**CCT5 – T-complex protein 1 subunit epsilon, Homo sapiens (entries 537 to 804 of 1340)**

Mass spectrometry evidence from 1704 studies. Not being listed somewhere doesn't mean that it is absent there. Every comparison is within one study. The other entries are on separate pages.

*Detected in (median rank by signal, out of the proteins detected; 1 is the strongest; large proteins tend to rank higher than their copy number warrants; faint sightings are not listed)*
Huh7 cells (Homo sapiens with Dengue virus) — rank 190 of 1800 (1 study)
endothelial cells — rank 230 of 2700 (2 studies, 89 to 370)
AGS cells — rank 320 of 5300 (3 studies, 260 to 360)
epidermis of skin equivalent — rank 270 of 3700 (1 study)
IGROV1 cells — rank 320 of 5200 (1 study)
AC16 cells — rank 360 of 6500 (2 studies, 350 to 370)
glioblastoma stem cells — rank 240 of 2900 (2 studies, 170 to 320)
UPMD2 cells — rank 250 of 3200 (1 study)
regulatory T cells — rank 250 of 3100 (1 study)
leukemic stem/progenitor cells — rank 400 of 7800 (1 study)
iPSC-derived astrocytes — rank 380 of 6800 (4 studies, 120 to 600)
cerebral cortex — rank 310 of 4600 (6 studies, 210 to 750)
blood platelets — rank 200 of 1900 (3 studies, 150 to 540)
mobilized peripheral blood CD34+ cells — rank 420 of 8300 (1 study)
right atrium — rank 330 of 5200 (2 studies, 240 to 430)
SiHa cells — rank 180 of 1400 (1 study)
iPSC-derived cardiomyocyte differentiation culture — rank 300 of 4400 (1 study)
RCC4 cells — rank 370 of 6300 (1 study)
iPSC-derived midbrain dopaminergic neurons — rank 380 of 6800 (2 studies, 360 to 410)
NLF cells — rank 280 of 3600 (1 study)
colon mucosa — rank 290 of 3700 (4 studies, 240 to 380)
bronchial epithelial cells — rank 290 of 3700 (3 studies, 130 to 320)
LX-2 cells — rank 400 of 7300 (2 studies, 250 to 560)
neuroblastoma cells — rank 190 of 1600 (3 studies, 48 to 450)
endometrial stromal cells — rank 170 of 1300 (1 study)
bone marrow stromal cells — rank 250 of 2800 (2 studies, 240 to 270)
skin fibroblasts — rank 300 of 3900 (10 studies, middle half 220 to 450)
BPH1 cells — rank 190 of 1600 (1 study)
CD4+ CAR-T cells — rank 340 of 5100 (1 study)
BE(2)-C cells — rank 350 of 5400 (2 studies, 210 to 500)
HFE145 cells — rank 230 of 2400 (1 study)
SU-DIPGXIII cells — rank 240 of 2600 (1 study)
451Lu cells — rank 300 of 4000 (1 study)
paraganglioma — rank 280 of 3500 (1 study)
red blood cells — rank 110 of 520 (8 studies, middle half 93 to 140)
cardiac organoids — rank 350 of 5200 (2 studies, 290 to 410)
cartilage chondrocytes — rank 270 of 3100 (1 study)
SCC61 cells — rank 280 of 3300 (1 study)
prostate tumor xenograft — rank 190 of 1500 (1 study)
honeycomb cyst airway — rank 290 of 3500 (1 study)
gastric tumor tissue immune cells — rank 200 of 1600 (1 study)
pelvis bone marrow — rank 360 of 5500 (1 study)
nasal mucosa — rank 240 of 2400 (2 studies, 130 to 350)
aortic smooth muscle cells — rank 360 of 5300 (1 study)
CD8+ T cells — rank 240 of 2400 (4 studies, 190 to 280)
SNU-475 cells — rank 160 of 1000 (1 study)
differentiated neurons — rank 280 of 3200 (1 study)
craniopharyngioma — rank 300 of 3600 (1 study)
cholangiocytes — rank 430 of 7500 (1 study)
dermal fibroblasts — rank 370 of 5300 (10 studies, middle half 300 to 640)
platelets — rank 280 of 3100 (7 studies, 160 to 490)
Huh-7 Lunet cells — rank 260 of 2700 (1 study)
NIH:OVCAR-3 cells — rank 350 of 4900 (1 study)
HFF cells infected with parasites (Toxoplasma gondii with Homo sapiens) — rank 320 of 4000 (1 study)
HGEK-16 gingival keratinocytes (Homo sapiens with Aggregatibacter actinomycetemcomitans) — rank 290 of 3300 (1 study)
choroid plexus organoids — rank 400 of 6300 (1 study)
TIG-3 cells — rank 410 of 6700 (1 study)
carotid atherosclerotic plaque — rank 280 of 3000 (2 studies, 160 to 400)
H1944 cells — rank 260 of 2700 (1 study)
RT-112 cells — rank 260 of 2600 (2 studies, 62 to 450)
SK-HEP-1 cells — rank 310 of 3600 (1 study)
LPS141 cells — rank 420 of 6600 (1 study)
placental villi (Homo sapiens with Zika virus) — rank 290 of 3200 (1 study)
patient-derived glioblastoma cells — rank 330 of 4100 (1 study)
A549-ACE2 cells (Homo sapiens with Severe acute respiratory syndrome-related coronavirus) — rank 390 of 5700 (1 study)
intrahepatic cholangiocarcinoma cell lines — rank 270 of 2700 (1 study)
testicular peritubular cells — rank 260 of 2600 (2 studies, 220 to 300)
colon goblet cells — rank 420 of 6800 (1 study)
OVSAHO cells — rank 360 of 5000 (1 study)
air-liquid interface bronchial epithelial cultures (Homo sapiens with Rhinovirus C) — rank 230 of 1900 (1 study)
H1975 cells — rank 290 of 3000 (1 study)
OMM2.5 cells — rank 300 of 3400 (1 study)
SCC-25 cells — rank 300 of 3300 (1 study)
HBLAK cells — rank 260 of 2400 (1 study)
ABC-1 cells — rank 300 of 3300 (1 study)
KGN cells — rank 340 of 4100 (3 studies, 190 to 580)
pelvis — rank 390 of 5400 (1 study)
iPSC-derived endothelial cells — rank 440 of 6700 (1 study)
NCM460 cells — rank 200 of 1300 (1 study)
HCC38 cells — rank 170 of 960 (1 study)
placental villi — rank 310 of 3200 (1 study)
microglia — rank 460 of 7200 (1 study)
HFF-1 cells — rank 370 of 4700 (4 studies, 160 to 650)
UPMM3 cells — rank 310 of 3200 (1 study)
gastric tumor tissue — rank 210 of 1500 (1 study)
dentate gyrus — rank 390 of 4900 (1 study)
nasal epithelium ALI culture — rank 370 of 4300 (1 study)
3D bone model — rank 330 of 3300 (1 study)
bone marrow plasma cells — rank 400 of 4900 (2 studies, 120 to 680)
nasal epithelium ALI culture (Homo sapiens with Severe acute respiratory syndrome coronavirus 2) — rank 370 of 4300 (1 study)
HFF-1 cells (Homo sapiens with Monkeypox virus) — rank 310 of 3000 (1 study)
medulloblastoma tumor — rank 520 of 8300 (1 study)
monocyte-derived dendritic cells — rank 260 of 2100 (1 study)
hCMEC/D3 cells — rank 420 of 5500 (2 studies, 400 to 450)
OVCAR-3 cells — rank 490 of 7300 (3 studies, 280 to 620)
colorectal tumor — rank 360 of 4000 (5 studies, 230 to 790)
vertebra — rank 430 of 5700 (1 study)
lung tumor — rank 400 of 4700 (5 studies, 160 to 790)
cytotrophoblast progenitor cells — rank 310 of 2900 (1 study)
differentiated SH-SY5Y cells — rank 210 of 1300 (1 study)
MEG-01 cells — rank 500 of 7300 (2 studies, 430 to 560)
infected red blood cells (Plasmodium falciparum with Homo sapiens) — rank 250 of 1900 (1 study)
gingival fibroblasts (Homo sapiens with Human alphaherpesvirus 1) — rank 420 of 5200 (1 study)
HGEK-16 gingival keratinocytes (Homo sapiens with Aggregatibacter aphrophilus with Aggregatibacter actinomycetemcomitans) — rank 340 of 3300 (1 study)
transplanted colon organoids — rank 400 of 4700 (1 study)
pancreatic stellate cells — rank 300 of 2600 (2 studies, 51 to 550)
chronic lymphocytic leukemia cells — rank 360 of 3800 (3 studies, 200 to 430)
cerebellum — rank 360 of 3700 (5 studies, 230 to 640)
UPMM2 cells — rank 320 of 3000 (1 study)
DU145 cells — rank 460 of 6200 (2 studies, 320 to 610)
OMM2.3 cells — rank 340 of 3300 (1 study)
skull bone marrow — rank 390 of 4300 (1 study)
glioblastoma tumor — rank 340 of 3100 (1 study)
monocytes — rank 320 of 2900 (4 studies, 280 to 380)
CA1 region of hippocampus — rank 440 of 5300 (1 study)
proximal tubular epithelial cells — rank 480 of 6400 (1 study)
breast — rank 320 of 2600 (5 studies, 260 to 670)
breast tumor — rank 350 of 3200 (9 studies, middle half 300 to 470)
HCT-15 cells — rank 480 of 5900 (2 studies, 140 to 810)
entorhinal cortex — rank 430 of 4800 (1 study)
jejunal mucosa — rank 500 of 6400 (1 study)
epidermis — rank 290 of 2100 (4 studies, 240 to 460)
dorsolateral prefrontal cortex — rank 340 of 2800 (1 study)
urinary bladder — rank 350 of 3100 (2 studies, 150 to 550)
lens — rank 190 of 880 (2 studies, 170 to 210)
skull — rank 410 of 4200 (2 studies, 400 to 420)
metastatic tumor — rank 290 of 2100 (1 study)
adipose tissue mast cells — rank 350 of 3000 (1 study)
skin mast cells — rank 350 of 2900 (1 study)
pancreatic tumor — rank 460 of 5100 (4 studies, 400 to 540)
liver — rank 440 of 4700 (21 studies, middle half 350 to 620)
AML cells — rank 500 of 6000 (3 studies, 74 to 1100)
HGEK-16 gingival keratinocytes (Homo sapiens with Aggregatibacter aphrophilus) — rank 370 of 3300 (1 study)
HMC3 cells — rank 580 of 8100 (2 studies, 240 to 920)
frontal cortex — rank 380 of 3500 (6 studies, 230 to 910)
articular chondrocytes — rank 560 of 7200 (1 study)
metastatic pancreatic ductal adenocarcinoma tumor — rank 550 of 7000 (1 study)
SNU-387 cells — rank 520 of 6300 (2 studies)
ileum — rank 390 of 3500 (1 study)
NCI-H660 cells — rank 640 of 9500 (1 study)
intervertebral disc (Homo sapiens with Mycobacterium tuberculosis) — rank 240 of 1400 (1 study)
monocytes (Homo sapiens with Zika virus) — rank 350 of 2800 (1 study)
CD8+ T cell clones — rank 350 of 2800 (1 study)
kidney cortex — rank 450 of 4600 (2 studies, 440 to 460)
cardiac fibroblasts — rank 380 of 3200 (2 studies, 150 to 600)
lung — rank 370 of 3100 (11 studies, middle half 280 to 590)
meninges — rank 350 of 2800 (2 studies, 340 to 360)
hippocampus — rank 430 of 4100 (4 studies, 150 to 450)
left atrium — rank 480 of 5300 (1 study)
skeletal muscle organoids — rank 200 of 920 (1 study)
H441 cells — rank 580 of 7600 (3 studies, 520 to 1400)
pancreas — rank 400 of 3600 (6 studies, 320 to 1300)
ascending colon — rank 320 of 2300 (1 study)
hepatocyte spheroids — rank 380 of 3200 (3 studies, 350 to 790)
3D intestinal model — rank 220 of 1100 (1 study)
CD8+ CAR-T cells — rank 540 of 6400 (1 study)
colon — rank 450 of 4300 (9 studies, middle half 320 to 660)
mature monocyte-derived dendritic cells (Homo sapiens with human herpesvirus 1) — rank 420 of 3800 (1 study)
blood — rank 210 of 950 (3 studies, 85 to 290)
olfactory neuroepithelial cells — rank 370 of 2900 (1 study)
bone marrow mesenchymal stromal cells — rank 480 of 4800 (2 studies, 250 to 710)
meningioma — rank 220 of 1100 (3 studies, 150 to 420)
vertebra bone marrow — rank 510 of 5400 (1 study)
tumor-associated macrophages — rank 470 of 4700 (2 studies, 150 to 790)
KURAMOCHI cells — rank 500 of 5100 (1 study)
brain — rank 480 of 4700 (5 studies, 250 to 640)
jejunal enterocytes — rank 550 of 6200 (1 study)
perirhinal cortex — rank 500 of 4900 (1 study)
monocyte-derived mature dendritic cells — rank 440 of 3900 (1 study)
esophagus — rank 380 of 2800 (6 studies, 190 to 780)
high-grade glioma — rank 420 of 3500 (2 studies, 370 to 470)
brown adipocytes — rank 400 of 3100 (1 study)
BEAS-2B cells — rank 360 of 2500 (3 studies, 360 to 490)
pheochromocytoma cells — rank 440 of 3600 (1 study)
OV231 cells — rank 620 of 7200 (1 study)
exocrine pancreas parenchyma — rank 360 of 2500 (1 study)
bile duct — rank 500 of 4600 (1 study)
NCI-H292 cells — rank 330 of 2000 (1 study)
amygdala — rank 310 of 1700 (1 study)
diffuse intrinsic pontine glioma cells — rank 380 of 2600 (1 study)
kidney organoids — rank 460 of 3800 (2 studies, 400 to 530)
pancreatic islets — rank 510 of 4700 (3 studies, 390 to 670)
adrenal gland — rank 590 of 6300 (3 studies, 470 to 640)
oral squamous cell carcinoma — rank 510 of 4600 (1 study)
prefrontal cortex — rank 310 of 1600 (3 studies, 220 to 420)
ventricular zone — rank 390 of 2600 (1 study)
T24 cells — rank 420 of 3000 (3 studies, 140 to 540)
sensorimotor cortex — rank 440 of 3200 (1 study)
HepaRG cells — rank 370 of 2200 (3 studies, 240 to 520)
H292 cells — rank 320 of 1700 (1 study)
mitral valve — rank 430 of 3000 (1 study)
myotubes — rank 400 of 2500 (3 studies, 170 to 560)
thoracic aorta — rank 660 of 6800 (1 study)
dorsal subventricular zone — rank 220 of 770 (1 study)
middle temporal gyrus — rank 460 of 3200 (1 study)
pancreatic ductal adenocarcinoma xenograft (Homo sapiens with Mus musculus) — rank 420 of 2800 (1 study)
lung adenocarcinoma cells — rank 600 of 5600 (3 studies, 420 to 850)
mature monocyte-derived dendritic cells — rank 500 of 3800 (1 study)
C3A cells — rank 480 of 3400 (1 study)
EBC-1 cells — rank 580 of 5000 (2 studies, 550 to 600)
HGEK-16 gingival keratinocytes — rank 450 of 3100 (1 study)
monocyte-derived mature dendritic cells (Homo sapiens with Human alphaherpesvirus 2) — rank 510 of 3900 (1 study)
CaOV3 cells — rank 580 of 5000 (1 study)
MSTO-211H spheroids — rank 160 of 360 (1 study)
frontal lobe — rank 450 of 3000 (1 study)
small airway — rank 420 of 2600 (1 study)
CuFi-5 cells — rank 500 of 3700 (1 study)
iPSC-derived macrophages — rank 560 of 4500 (4 studies, 290 to 680)
induced hepatocytes — rank 650 of 5900 (1 study)
embryo — rank 290 of 1200 (1 study)
white matter — rank 380 of 2000 (6 studies, 250 to 550)
MDA-MB-435 cells — rank 380 of 2000 (1 study)
monocyte-derived mature dendritic cells (Homo sapiens with Human alphaherpesvirus 1) — rank 540 of 3900 (1 study)
lymph node perfusate — rank 330 of 1500 (1 study)
skin — rank 470 of 2900 (13 studies, middle half 320 to 610)
cerebellar white matter — rank 260 of 890 (1 study)
3D intestinal model (Homo sapiens with Entamoeba histolytica) — rank 310 of 1200 (1 study)
olfactory bulb — rank 490 of 3000 (2 studies, 300 to 690)
monocyte-derived macrophages — rank 560 of 3900 (10 studies, middle half 280 to 650)
pancreatic tumor epithelium — rank 510 of 3200 (1 study)
skin tumor — rank 730 of 6500 (1 study)
rectal cancer — rank 570 of 4000 (1 study)
thyroid gland — rank 570 of 4000 (3 studies, 380 to 720)
QH cells — rank 540 of 3500 (1 study)
medial ganglionic eminence — rank 250 of 760 (1 study)
upper respiratory tract swabs (Homo sapiens with Severe acute respiratory syndrome coronavirus 2) — rank 320 of 1200 (1 study)
esophageal epithelium — rank 460 of 2500 (1 study)
LGG275 astrocytoma cells — rank 670 of 5300 (1 study)
macrophages — rank 560 of 3600 (2 studies, 510 to 600)
kidney — rank 510 of 3000 (9 studies, middle half 420 to 570)
umbilical artery — rank 210 of 500 (1 study)
carotid artery — rank 440 of 2200 (1 study)
intestinal organoid monolayers (Homo sapiens with microbial community) — rank 750 of 6300 (1 study)
colon submucosa/wall — rank 510 of 3000 (1 study)
left ventricle — rank 670 of 5000 (5 studies, 480 to 1600)
1411H cells — rank 430 of 2100 (1 study)
cerebellar cortex — rank 320 of 1100 (2 studies, 290 to 350)
lateral ganglionic eminence — rank 270 of 770 (1 study)
neutrophils — rank 530 of 3100 (4 studies, 400 to 670)
hepatocytes — rank 580 of 3500 (7 studies, 480 to 870)
MCF7-TR cells — rank 350 of 1300 (1 study)
adrenal medulla — rank 480 of 2400 (1 study)
menstrual blood-derived mesenchymal stem cells — rank 350 of 1300 (1 study)
mature monocyte-derived dendritic cells (Homo sapiens with human herpesvirus 2) — rank 610 of 3800 (1 study)
skin dermal-epidermal junction — rank 300 of 920 (1 study)
liver metastasis — rank 830 of 7000 (1 study)
decidua — rank 430 of 1900 (1 study)
left atrial appendage — rank 470 of 2200 (1 study)
adipocytes — rank 610 of 3700 (2 studies, 83 to 1100)
sural nerve — rank 310 of 920 (1 study)
ocular surface — rank 410 of 1600 (1 study)
ReN-derived astrocytes — rank 490 of 2300 (1 study)
NUGC-4 cells — rank 500 of 2300 (1 study)
bone marrow — rank 640 of 3800 (2 studies, 470 to 810)
chorionic villi — rank 400 of 1500 (1 study)
uterine fluid — rank 520 of 2400 (1 study)
iris — rank 550 of 2800 (1 study)
gastric tumor stroma — rank 420 of 1500 (1 study)
anterior lens capsule — rank 780 of 5500 (1 study)
exocrine pancreas — rank 810 of 5800 (2 studies, 710 to 920)
motor cortex — rank 590 of 3000 (1 study)
gingiva — rank 400 of 1400 (1 study)
brainstem — rank 690 of 4000 (1 study)
blood neutrophils — rank 640 of 3500 (10 studies, middle half 560 to 960)
maternal-fetal contact region — rank 380 of 1200 (1 study)
temporal cortex — rank 760 of 4800 (2 studies, 700 to 810)
primary hepatocytes — rank 770 of 4900 (3 studies, 430 to 920)
synovial fibroblasts — rank 700 of 4100 (2 studies, 290 to 1100)